== Polar metabolites in feces of AOM/DSS-treated mice with a human donor microbiome on standard chow ==

Fecal pellets came from C57BL/6 mice that were antibiotic-treated, colonized by gavage with a pooled stool microbiome from five healthy human donors, and given azoxymethane plus repeated cycles of dextran sulfate sodium (AOM/DSS) to induce colitis-associated colorectal tumours. These mice stayed on standard rodent chow. Polar metabolites were extracted from the pellets and profiled by untargeted HILIC LC-MS.

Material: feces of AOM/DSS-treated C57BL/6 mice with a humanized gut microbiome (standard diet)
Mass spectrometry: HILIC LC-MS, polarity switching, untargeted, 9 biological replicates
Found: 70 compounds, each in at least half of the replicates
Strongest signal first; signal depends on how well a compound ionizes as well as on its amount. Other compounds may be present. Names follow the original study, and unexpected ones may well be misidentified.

Proline
Betaine
Adenine
Picolinic acid
Glutamic acid
Malic acid
Leucine
Hexose
Methionine
Phenylalanine
Creatine
3-(4-Hydroxyphenyl)propionic acid
Glutamine
Tyrosine
Citric acid
Histidine
Alanine
Valine
Aspartic acid
Isoleucine
Creatinine
Adenosine
Lactic acid
2-Hydroxyglutaric acid
Succinic acid
Arginine
Threonine
Guanine
N-Acetylaspartic acid
Sarcosine
4-Hydroxyproline
Uracil
Cytidine
Cytosine
Tryptophan
Indole-3-glyoxylic acid
Lysine
GABA
Fumaric acid
2-Oxoglutaric acid
Uridine
Serine
Thymine
Guanosine
Ornithine
Citramalic acid
dTMP
2-Oxobutyric acid
Kynurenic acid
Xanthurenic acid
AMP
Indole-3-lactic acid
UMP
2-Hydroxybutyric acid
Quinaldic acid
Indole-3-propionic acid
Pyruvic acid
Methylcitric acid
Pentose phosphate
Indole
5-Hydroxyindoleacetic acid
Indole-3-carboxaldehyde
N-Acetylserotonin
Hexose phosphate
Indole-3-acetic acid
Aconitic acid
Indole-3-carboxylic acid
Asparagine
GMP
4-Hydroxy-2-oxoglutaric acid

Amino acids dominate the upper ranks (proline, glutamate, leucine, methionine, phenylalanine), together with betaine, adenine and picolinic acid. Betaine is abundant in plant-based chow, so part of this profile reflects undigested diet rather than host or microbial metabolism. Microbial tryptophan products such as indole-3-propionic acid and indole-3-acetic acid are present only at low levels.